== Protein content of human Hs766t pancreatic carcinoma cells (1 to 452 of 2712) ==

Hs766t is a human pancreatic carcinoma cell line derived from a lymph node metastasis. Cultured cells were lysed in urea buffer, and their proteins were trypsin-digested and measured without enrichment by label-free mass spectrometry.

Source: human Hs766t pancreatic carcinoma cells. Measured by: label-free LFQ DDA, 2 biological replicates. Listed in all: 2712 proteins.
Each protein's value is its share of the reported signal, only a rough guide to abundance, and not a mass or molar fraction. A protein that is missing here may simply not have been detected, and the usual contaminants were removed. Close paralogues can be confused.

symbol	name	amount (ppm)
ACTB	Actin, cytoplasmic 1	36000
ENO1	Alpha-enolase	20000
PLEC	Plectin	18000
GAPDH	Glyceraldehyde-3-phosphate dehydrogenase	17000
PKM	Pyruvate kinase PKM	16000
HSPA8	Heat shock cognate 71 kDa protein	15000
LMNA	Prelamin-A/C	14000
MYH9	Myosin-9	13000
ANXA2/ANXA2P2	Annexin A2	13000
PPIA	Peptidyl-prolyl cis-trans isomerase A	13000
TUBA1B	Tubulin alpha-1B chain	12000
EEF1A1/EEF1A1P5	Elongation factor 1-alpha 1	11000
TUBB4B	Tubulin beta-4B chain	10000
MYOF	Myoferlin	9700
ACTN4	Alpha-actinin-4	9600
PRDX1	Peroxiredoxin-1	9100
H2AC14/H2AC12/H2AJ/…	Histone H2A type 1-J	8900
FLNA	Filamin-A	8900
FLNB	Filamin-B	8400
KRT8	Keratin, type II cytoskeletal 8	8400
AHNAK	Neuroblast differentiation-associated protein AHNAK	8000
ALDOA	Fructose-bisphosphate aldolase A	7600
HSPD1	60 kDa heat shock protein, mitochondrial	7600
ALDH3A1	Aldehyde dehydrogenase, dimeric NADP-preferring	7100
HSP90AA1	Heat shock protein HSP 90-alpha	6900
CSE1L	Exportin-2	6800
ANXA1	Annexin A1	6600
LDHA	L-lactate dehydrogenase A chain	6300
TMSB4X	Thymosin beta-4	5800
EEF2	Elongation factor 2	5700
MSN	Moesin	5600
HSP90AB1	Heat shock protein HSP 90-beta	5500
H4C1	Histone H4	5500
TKT	Transketolase	5500
PGK1	Phosphoglycerate kinase 1	5400
S100A4	Protein S100-A4	5300
PFN1	Profilin-1	5200
HSPA5	Endoplasmic reticulum chaperone BiP	5000
H2BC9/H2BC18/H2BC13/…	Histone H2B type 1-H	5000
TXN	Thioredoxin	4900
MDH2	Malate dehydrogenase, mitochondrial	4900
HSPA9	Stress-70 protein, mitochondrial	4700
HSPA1A	Heat shock 70 kDa protein 1A/1B	4200
SLC25A5	ADP/ATP translocase 2	4100
HSP90B1	Endoplasmin	4100
ATP5F1A	ATP synthase F(1) complex subunit alpha, mitochondrial	3900
ATP5F1B	ATP synthase F(1) complex subunit beta, mitochondrial	3900
CFL1	Cofilin-1	3900
HSPE1	10 kDa heat shock protein, mitochondrial	3700
KRT18	Keratin, type I cytoskeletal 18	3500
NCL	Nucleolin	3400
CLTC	Clathrin heavy chain 1	3400
TPM3	Tropomyosin alpha-3 chain	3300
YWHAZ	14-3-3 protein zeta/delta	3300
VCP	Transitional endoplasmic reticulum ATPase	3300
SERPINB5	Serpin B5	3200
AKR1C1	Aldo-keto reductase family 1 member C1	3200
PYGB	Glycogen phosphorylase, brain form	3000
TPI1	Triosephosphate isomerase	3000
PDIA3	Protein disulfide-isomerase A3	2900
HNRNPK	Heterogeneous nuclear ribonucleoprotein K	2900
HNRNPA2B1	Heterogeneous nuclear ribonucleoproteins A2/B1	2900
PDLIM1	PDZ and LIM domain protein 1	2800
UBA1	Ubiquitin-like modifier-activating enzyme 1	2700
G6PD	Glucose-6-phosphate 1-dehydrogenase	2600
EIF4A1	Eukaryotic initiation factor 4A-I	2600
TUFM	Elongation factor Tu, mitochondrial	2500
P4HB	Protein disulfide-isomerase	2500
ANXA5	Annexin A5	2400
HNRNPA1/HNRNPA1L2	Heterogeneous nuclear ribonucleoprotein A1	2400
YWHAB	14-3-3 protein beta/alpha	2400
NME2	Nucleoside diphosphate kinase B	2400
PGAM1	Phosphoglycerate mutase 1	2300
LGALS1	Galectin-1	2300
FSCN1	Fascin	2300
VDAC1	Non-selective voltage-gated ion channel VDAC1	2300
EEF1D	Elongation factor 1-delta	2300
DPYSL3	Dihydropyrimidinase-related protein 3	2200
YWHAE	14-3-3 protein epsilon	2100
PPIB	Peptidyl-prolyl cis-trans isomerase B	2100
GSTP1	Glutathione S-transferase P	2100
GLUD1/GLUD2	Glutamate dehydrogenase 1, mitochondrial	2000
PARK7	Parkinson disease protein 7	2000
RACK1	Small ribosomal subunit protein RACK1	2000
RPS3	Small ribosomal subunit protein uS3	1900
MYL6	Myosin light polypeptide 6	1900
RPL4	Large ribosomal subunit protein uL4	1900
NPM1	Nucleophosmin	1900
LDHB	L-lactate dehydrogenase B chain	1900
TALDO1	Transaldolase	1900
ANXA8L1	Annexin A8-like protein 1	1900
EEF1G	Elongation factor 1-gamma	1800
FASN	Fatty acid synthase	1800
MVP	Major vault protein	1800
TAGLN2	Transgelin-2	1800
STIP1	Stress-induced-phosphoprotein 1	1800
VDAC2	Non-selective voltage-gated ion channel VDAC2	1700
DYNC1H1	Cytoplasmic dynein 1 heavy chain 1	1700
CALM1	Calmodulin	1700
RPS8	Small ribosomal subunit protein eS8	1700
CAT	Catalase	1700
TUBB	Tubulin beta chain	1700
DPYSL2	Dihydropyrimidinase-related protein 2	1700
CLIC1	Chloride intracellular channel protein 1	1700
ATP1A1	Sodium/potassium-transporting ATPase subunit alpha-1	1600
MYL12A/MYL12B	Myosin regulatory light chain 12A	1600
HNRNPU	Heterogeneous nuclear ribonucleoprotein U	1600
MX1	Interferon-induced GTP-binding protein Mx1	1600
CALR	Calreticulin	1600
CAVIN1	Caveolae-associated protein 1	1600
MIF	Macrophage migration inhibitory factor	1600
GANAB	Neutral alpha-glucosidase AB	1500
ITGB4	Integrin beta-4	1500
TGM2	Protein-glutamine gamma-glutamyltransferase 2	1500
TLN1	Talin-1	1500
AHCY	Adenosylhomocysteinase	1500
PDIA4	Protein disulfide-isomerase A4	1500
RAN	GTP-binding nuclear protein Ran	1500
CCT8	T-complex protein 1 subunit theta	1500
CD44	CD44 antigen	1500
PRDX6	Peroxiredoxin-6	1400
PRDX3	Thioredoxin-dependent peroxide reductase, mitochondrial	1400
RPL6	Large ribosomal subunit protein eL6	1400
HNRNPC	Heterogeneous nuclear ribonucleoproteins C1/C2	1400
NAMPT	Nicotinamide phosphoribosyltransferase	1400
VCL	Vinculin	1400
PGD	6-phosphogluconate dehydrogenase, decarboxylating	1400
S100A11	Protein S100-A11	1400
CAP1	Adenylyl cyclase-associated protein 1	1400
PRKDC	DNA-dependent protein kinase catalytic subunit	1400
ALDH1A3	Retinaldehyde dehydrogenase 3	1400
SOD1	Superoxide dismutase [Cu-Zn]	1400
EIF5A/EIF5AL1/EIF5A2	Eukaryotic translation initiation factor 5A-1	1300
PRDX5	Peroxiredoxin-5, mitochondrial	1300
RPLP2	Large ribosomal subunit protein P2	1300
HNRNPA3	Heterogeneous nuclear ribonucleoprotein A3	1300
LRPPRC	Leucine-rich PPR motif-containing protein, mitochondrial	1300
EZR	Ezrin	1300
HSPB1	Heat shock protein beta-1	1300
RPL18	Large ribosomal subunit protein eL18	1300
SND1	Staphylococcal nuclease domain-containing protein 1	1300
HSPH1	Heat shock protein 105 kDa	1300
GPI	Glucose-6-phosphate isomerase	1200
GOT2	Aspartate aminotransferase, mitochondrial	1200
XRCC5	X-ray repair cross-complementing protein 5	1200
RPS4X	Small ribosomal subunit protein eS4, X isoform	1200
CCT5	T-complex protein 1 subunit epsilon	1200
RPL12	Large ribosomal subunit protein uL11	1200
RPS3A	Small ribosomal subunit protein eS1	1200
HSPA4	Heat shock 70 kDa protein 4	1200
RPSA	Small ribosomal subunit protein uS2	1200
RNH1	Ribonuclease inhibitor	1200
GDI2	Rab GDP dissociation inhibitor beta	1200
EPRS1	Bifunctional glutamate/proline--tRNA ligase	1200
RPL7A	Large ribosomal subunit protein eL8	1200
PLS3	Plastin-3	1200
ACO2	Aconitate hydratase, mitochondrial	1200
CCT7	T-complex protein 1 subunit eta	1200
RPL7	Large ribosomal subunit protein uL30	1200
CTSD	Cathepsin D	1100
CCT3	T-complex protein 1 subunit gamma	1100
RPS9	Small ribosomal subunit protein uS4	1100
CAST	Calpastatin	1100
H3C15/H3-4/H3-3A/…	Histone H3.2	1100
TARS1	Threonine--tRNA ligase 1, cytoplasmic	1100
CCT2	T-complex protein 1 subunit beta	1100
DDX39B	Spliceosome RNA helicase DDX39B	1100
ATIC	Bifunctional purine biosynthesis protein ATIC	1100
PA2G4	Proliferation-associated protein 2G4	1100
CAV1	Caveolin-1	1100
PPA1	Inorganic pyrophosphatase	1100
PCBP1	Poly(rC)-binding protein 1	1100
DDX5	Probable ATP-dependent RNA helicase DDX5	1100
RPL3	Large ribosomal subunit protein uL3	1100
VIM	Vimentin	1100
RPLP0/RPLP0P6	Large ribosomal subunit protein uL10	1100
HNRNPM	Heterogeneous nuclear ribonucleoprotein M	1000
HADHA	Trifunctional enzyme subunit alpha, mitochondrial	1000
XRCC6	X-ray repair cross-complementing protein 6	1000
MTHFD1	C-1-tetrahydrofolate synthase, cytoplasmic	1000
TCP1	T-complex protein 1 subunit alpha	1000
RPS12	Small ribosomal subunit protein eS12	1000
PSAP	Prosaposin	1000
IQGAP1	Ras GTPase-activating-like protein IQGAP1	990
RPS27A/UBA52/UBB/…	Ubiquitin-ribosomal protein eS31 fusion protein	980
YBX1	Y-box-binding protein 1	970
DHX9	ATP-dependent RNA helicase A	950
RPL5	Large ribosomal subunit protein uL18	950
CCT6A	T-complex protein 1 subunit zeta	950
S100A2	Protein S100-A2	940
SET	Protein SET	930
CRIP1	Cysteine-rich protein 1	920
SYNCRIP	Heterogeneous nuclear ribonucleoprotein Q	920
HMGB1	High mobility group protein B1	920
KPNB1	Importin subunit beta-1	920
AKR1D1	Aldo-keto reductase family 1 member D1	910
PTBP1	Polypyrimidine tract-binding protein 1	910
ACTN1	Alpha-actinin-1	910
CD55	Complement decay-accelerating factor	910
CANX	Calnexin	910
PSME1	Proteasome activator complex subunit 1	910
NQO1	NAD(P)H dehydrogenase [quinone] 1	900
SFPQ	Splicing factor, proline- and glutamine-rich	900
S100A10	Protein S100-A10	900
RPS13	Small ribosomal subunit protein uS15	900
UQCRC1	Cytochrome b-c1 complex subunit 1, mitochondrial	890
S100A6	Protein S100-A6	890
CCT4	T-complex protein 1 subunit delta	890
STAT1	Signal transducer and activator of transcription 1-alpha/beta	880
NONO	Non-POU domain-containing octamer-binding protein	870
ACTA1/ACTC1/ACTG2/…	Actin, alpha skeletal muscle	870
PHB1	Prohibitin 1	860
RPL27	Large ribosomal subunit protein eL27	860
SLC2A1	Solute carrier family 2, facilitated glucose transporter member 1	860
CD59	CD59 glycoprotein	850
SERPINH1	Serpin H1	850
ANXA11	Annexin A11	850
GSTO1	Glutathione S-transferase omega-1	840
ITGA6	Integrin alpha-6	840
HLA-A	HLA class I histocompatibility antigen, A alpha chain	830
ANXA3	Annexin A3	820
PSMA1	Proteasome subunit alpha type-1	820
H2BC17/H2BC26/H2BC21/…	Histone H2B type 1-O	820
HNRNPH1	Heterogeneous nuclear ribonucleoprotein H	820
RPS16	Small ribosomal subunit protein uS9	810
CAPZB	F-actin-capping protein subunit beta	810
RPL13	Large ribosomal subunit protein eL13	810
SLC3A2	Amino acid transporter heavy chain SLC3A2	810
ACTR3	Actin-related protein 3	800
RPS18	Small ribosomal subunit protein uS13	800
RPS2	Small ribosomal subunit protein uS5	800
MDH1	Malate dehydrogenase, cytoplasmic	800
WDR1	WD repeat-containing protein 1	790
TUBB2B	Tubulin beta-2B chain	790
ARF1/ARF3	ADP-ribosylation factor 1	790
HNRNPF	Heterogeneous nuclear ribonucleoprotein F	790
G3BP1	Ras GTPase-activating protein-binding protein 1	770
CBR1	Carbonyl reductase [NADPH] 1	770
WARS1	Tryptophan--tRNA ligase, cytoplasmic	770
PRDX2	Peroxiredoxin-2	770
TUBB8	Tubulin beta-8 chain	760
HNRNPD	Heterogeneous nuclear ribonucleoprotein D0	750
UQCRC2	Cytochrome b-c1 complex subunit 2, mitochondrial	740
SDHA	Succinate dehydrogenase [ubiquinone] flavoprotein subunit, mitochondrial	740
YWHAG	14-3-3 protein gamma	740
HINT1	Adenosine 5'-monophosphoramidase HINT1	730
GSN	Gelsolin	730
PHB2	Prohibitin-2	710
RPL10A	Large ribosomal subunit protein uL1	710
TRAP1	Heat shock protein 75 kDa, mitochondrial	710
ST13/ST13P4/ST13P5	Hsc70-interacting protein	700
EIF3A	Eukaryotic translation initiation factor 3 subunit A	690
COPA	Coatomer subunit alpha	690
SAMHD1	Deoxynucleoside triphosphate triphosphohydrolase SAMHD1	690
IMPDH2	Inosine-5'-monophosphate dehydrogenase 2	680
CAPN1	Calpain-1 catalytic subunit	680
FKBP1A	Peptidyl-prolyl cis-trans isomerase FKBP1A	670
SH3BGRL3	SH3 domain-binding glutamic acid-rich-like protein 3	670
B2M	Beta-2-microglobulin	670
HNRNPL	Heterogeneous nuclear ribonucleoprotein L	670
CTTN	Src substrate cortactin	660
SLC25A3	Solute carrier family 25 member 3	660
PDIA6	Protein disulfide-isomerase A6	660
AKR1B1	Aldo-keto reductase family 1 member B1	660
ACAT1	Acetyl-CoA acetyltransferase, mitochondrial	660
TPT1	Translationally-controlled tumor protein	650
YWHAQ	14-3-3 protein theta	650
ILF3	Interleukin enhancer-binding factor 3	650
CTNNA1	Catenin alpha-1	650
LMNB1	Lamin-B1	650
EEF1B2	Elongation factor 1-beta	650
ERAP2	Endoplasmic reticulum aminopeptidase 2	650
SPTAN1	Spectrin alpha chain, non-erythrocytic 1	640
TFRC	Transferrin receptor protein 1	640
IDH1	Isocitrate dehydrogenase [NADP] cytoplasmic	640
ACLY	ATP-citrate synthase	640
PFKP	ATP-dependent 6-phosphofructokinase, platelet type	640
EIF2S3/EIF2S3B	Eukaryotic translation initiation factor 2 subunit 3	630
EHD2	EH domain-containing protein 2	630
CAPNS1	Calpain small subunit 1	630
RBMX	RNA-binding motif protein, X chromosome	630
PSMA5	Proteasome subunit alpha type-5	620
HADHB	Trifunctional enzyme subunit beta, mitochondrial	620
EPB41L1	Band 4.1-like protein 1	620
RPL27A	Large ribosomal subunit protein uL15	620
PDCD6IP	Programmed cell death 6-interacting protein	620
PRKCSH	Glucosidase 2 subunit beta	620
PHGDH	D-3-phosphoglycerate dehydrogenase	610
RPL17	Large ribosomal subunit protein uL22	610
CAPN2	Calpain-2 catalytic subunit	610
SPTBN1	Spectrin beta chain, non-erythrocytic 1	610
CALU	Calumenin	600
RPL30	Large ribosomal subunit protein eL30	600
RPL10	Large ribosomal subunit protein uL16	600
GARS1	Glycine--tRNA ligase	600
RARS1	Arginine--tRNA ligase, cytoplasmic	600
RPS11	Small ribosomal subunit protein uS17	590
RPL11	Large ribosomal subunit protein uL5	590
PTGES3	Prostaglandin E synthase 3	590
PEBP1	Phosphatidylethanolamine-binding protein 1	590
NAP1L1	Nucleosome assembly protein 1-like 1	590
FHL1	Four and a half LIM domains protein 1	590
HSD17B10	3-hydroxyacyl-CoA dehydrogenase type-2	580
PCNA	Proliferating cell nuclear antigen	580
PSMA6	Proteasome subunit alpha type-6	580
DSTN	Destrin	580
SEPTIN9	Septin-9	580
CAPZA1	F-actin-capping protein subunit alpha-1	580
RPS19	Small ribosomal subunit protein eS19	580
SEPTIN2	Septin-2	570
RANBP1	Ran-specific GTPase-activating protein	570
DARS1	Aspartate--tRNA ligase, cytoplasmic	570
ARHGDIA	Rho GDP-dissociation inhibitor 1	570
RPL23A	Large ribosomal subunit protein uL23	560
GSR	Glutathione reductase, mitochondrial	560
ISG15	Ubiquitin-like protein ISG15	560
ANXA4	Annexin A4	560
IARS1	Isoleucine--tRNA ligase, cytoplasmic	550
RAC1/RAC3	Ras-related C3 botulinum toxin substrate 1	550
HYOU1	Hypoxia up-regulated protein 1	550
ACADVL	Very long-chain specific acyl-CoA dehydrogenase, mitochondrial	550
MAPRE1	Microtubule-associated protein RP/EB family member 1	550
EIF4G1	Eukaryotic translation initiation factor 4 gamma 1	550
KTN1	Kinectin	550
PPP2R1A	Serine/threonine-protein phosphatase 2A 65 kDa regulatory subunit A alpha isoform	550
PSMA7	Proteasome subunit alpha type-7	550
ATP5PO	ATP synthase peripheral stalk subunit OSCP, mitochondrial	550
AK2	Adenylate kinase 2, mitochondrial	540
LAMP1	Lysosome-associated membrane glycoprotein 1	540
RPS14	Small ribosomal subunit protein uS11	540
RPS15A	Small ribosomal subunit protein uS8	540
SFN	14-3-3 protein sigma	540
LAP3	Cytosol aminopeptidase	540
PSAT1	Phosphoserine aminotransferase	540
RPL9	Large ribosomal subunit protein uL6	540
CS	Citrate synthase, mitochondrial	540
MARCKS	Myristoylated alanine-rich C-kinase substrate	540
PSMD2	26S proteasome non-ATPase regulatory subunit 2	530
PCBP2	Poly(rC)-binding protein 2	530
TPM4	Tropomyosin alpha-4 chain	530
LTA4H	Leukotriene A-4 hydrolase	530
MATR3	Matrin-3	530
HLA-C	HLA class I histocompatibility antigen, C alpha chain	520
RPL32	Large ribosomal subunit protein eL32	520
DLD	Dihydrolipoyl dehydrogenase, mitochondrial	520
KIF5B	Kinesin-1 heavy chain	520
TRIM28	Transcription intermediary factor 1-beta	520
PPP1CA	Serine/threonine-protein phosphatase PP1-alpha catalytic subunit	520
ACTR2	Actin-related protein 2	520
EIF6	Eukaryotic translation initiation factor 6	510
RPN1	Dolichyl-diphosphooligosaccharide--protein glycosyltransferase subunit 1	510
EHD1	EH domain-containing protein 1	510
RHOA	Transforming protein RhoA	510
TUBA4A	Tubulin alpha-4A chain	500
EIF3C/EIF3CL	Eukaryotic translation initiation factor 3 subunit C	500
EIF3B	Eukaryotic translation initiation factor 3 subunit B	500
COPB2	Coatomer subunit beta'	500
HK1	Hexokinase-1	500
HDGF	Hepatoma-derived growth factor	500
YARS1	Tyrosine--tRNA ligase, cytoplasmic	500
IPO5	Importin-5	500
IFIT3	Interferon-induced protein with tetratricopeptide repeats 3	500
DDB1	DNA damage-binding protein 1	490
KRT19	Keratin, type I cytoskeletal 19	490
COPG1	Coatomer subunit gamma-1	490
NUDC	Nuclear migration protein nudC	490
RPL22	Large ribosomal subunit protein eL22	490
KARS1	Lysine--tRNA ligase	490
RPL24	Large ribosomal subunit protein eL24	490
AARS1	Alanine--tRNA ligase, cytoplasmic	490
RPS25	Small ribosomal subunit protein eS25	480
LARS1	Leucine--tRNA ligase, cytoplasmic	480
RPL15	Large ribosomal subunit protein eL15	480
GSS	Glutathione synthetase	480
CKAP4	Cytoskeleton-associated protein 4	480
HDLBP	Vigilin	480
CAPZA2	F-actin-capping protein subunit alpha-2	480
RPL18A	Large ribosomal subunit protein eL20	470
TXNDC5	Thioredoxin domain-containing protein 5	470
A6NN80		470
CAVIN2	Caveolae-associated protein 2	470
ECHS1	Enoyl-CoA hydratase, mitochondrial	470
RPS21	Small ribosomal subunit protein eS21	460
RPS20	Small ribosomal subunit protein uS10	460
VPS35	Vacuolar protein sorting-associated protein 35	460
PSMA4	Proteasome subunit alpha type-4	460
HNRNPAB	Heterogeneous nuclear ribonucleoprotein A/B	460
PTMA	Prothymosin alpha	460
KHSRP	Far upstream element-binding protein 2	460
FDPS	Farnesyl pyrophosphate synthase	460
ARCN1	Coatomer subunit delta	460
H1-2	Histone H1.2	450
SEPTIN7	Septin-7	450
COPB1	Coatomer subunit beta	450
RPL36	Large ribosomal subunit protein eL36	450
SLC25A6	ADP/ATP translocase 3	450
DDT/DDTL	D-dopachrome decarboxylase	450
PABPC4	Polyadenylate-binding protein 4	450
OLA1	Obg-like ATPase 1	440
VDAC3	Non-selective voltage-gated ion channel VDAC3	440
FKBP4	Peptidyl-prolyl cis-trans isomerase FKBP4	440
IMMT	MICOS complex subunit MIC60	440
EIF2S1	Eukaryotic translation initiation factor 2 subunit 1	440
COX4I1	Cytochrome c oxidase subunit 4 isoform 1, mitochondrial	440
ATP5F1C	ATP synthase F(1) complex subunit gamma, mitochondrial	430
PLIN3	Perilipin-3	430
TPD52L2	Tumor protein D54	430
FERMT3	Fermitin family homolog 3	430
RPL8	Large ribosomal subunit protein uL2	430
TMSB10	Thymosin beta-10	430
XPO1	Exportin-1	430
SLK	STE20-like serine/threonine-protein kinase	430
BCAP31	B-cell receptor-associated protein 31	430
CTNND1	Catenin delta-1	430
FUBP1	Far upstream element-binding protein 1	430
CTPS1	CTP synthase 1	430
RUVBL1	RuvB-like 1	430
RPS6	Small ribosomal subunit protein eS6	430
SERBP1	SERPINE1 mRNA-binding protein 1	420
NACA	Nascent polypeptide-associated complex subunit alpha, muscle-specific form	420
DECR1	2,4-dienoyl-CoA reductase [(3E)-enoyl-CoA-producing], mitochondrial	420
ITGB1	Integrin beta-1	420
RNPEP	Aminopeptidase B	420
DDX3X/DDX3Y	ATP-dependent RNA helicase DDX3X	420
RAB7A	Ras-related protein Rab-7a	420
CPNE1	Copine-1	410
PSMD11	26S proteasome non-ATPase regulatory subunit 11	410
RAB11B/RAB11A	Ras-related protein Rab-11B	410
LMNB2	Lamin-B2	410
PAICS	Bifunctional phosphoribosylaminoimidazole carboxylase/phosphoribosylaminoimidazole succinocarboxamide synthetase	410
CLIC4	Chloride intracellular channel protein 4	410
PSMB1	Proteasome subunit beta type-1	400
NUTF2	Nuclear transport factor 2	400
RPS28	Small ribosomal subunit protein eS28	400
CACYBP	Calcyclin-binding protein	400
SCP2	Sterol carrier protein 2	400
RAB6A	Ras-related protein Rab-6A	390
UBE2N	Ubiquitin-conjugating enzyme E2 N	390
ARF4	ADP-ribosylation factor 4	390
ARPC2	Actin-related protein 2/3 complex subunit 2	390
RPL13A/RPL13AP3	Large ribosomal subunit protein uL13	390
OTUB1	Ubiquitin thioesterase OTUB1	390
AIFM1	Apoptosis-inducing factor 1, mitochondrial	390
RRBP1	Ribosome-binding protein 1	380
RPL21	Large ribosomal subunit protein eL21	380
SHMT2	Serine hydroxymethyltransferase, mitochondrial	380
RAD23B	UV excision repair protein RAD23 homolog B	380
RPL28	Large ribosomal subunit protein eL28	380
PSMC2	26S proteasome regulatory subunit 7	380
SEPTIN11	Septin-11	380
RPL35	Large ribosomal subunit protein uL29	370
GSPT1	Eukaryotic peptide chain release factor GTP-binding subunit ERF3A	370

Glycolytic enzymes, chaperones and cytoskeletal proteins such as actin, plectin and non-muscle myosin dominate the top of the list. Keratins 8 and 18 are present but rank lower than in more epithelial pancreatic lines, and the aldehyde dehydrogenase ALDH3A1 is prominent.